ilys-3 (Invertebrate-type lysozyme 3), Caenorhabditis elegans

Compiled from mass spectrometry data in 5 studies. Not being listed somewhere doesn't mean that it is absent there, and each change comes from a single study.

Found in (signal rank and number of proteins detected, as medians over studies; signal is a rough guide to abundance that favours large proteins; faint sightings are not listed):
* whole body; rank 820 of 4700 (3 studies, 430 to 1100)
* dauer larva; rank 1300 of 3100 (1 study)

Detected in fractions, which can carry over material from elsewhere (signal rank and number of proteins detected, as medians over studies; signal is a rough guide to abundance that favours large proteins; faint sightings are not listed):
* whole-animal lysate, soluble fraction; rank 650 of 4000 (1 study)

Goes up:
* daf-2(e1370) vs wild type, both at day 15 of adulthood, in whole adult C. elegans worms: 5-fold (n=4)

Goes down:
* L3 larvae (exiting dauer) vs dauer larvae, in whole daf-2(e1370) mutant Caenorhabditis elegans larvae: quantified only in dauer (n=3)
* day 5 vs day 1 of adulthood, wild type, in whole adult C. elegans worms: 6.7-fold (n=4)
* day 15 vs day 1 of adulthood, wild type, in whole adult C. elegans worms: 2.7-fold (n=4)
* rpn-6 RNAi vs empty vector RNAi, in whole day 5 adult Caenorhabditis elegans worms: quantified only in Vector RNAi (n=3)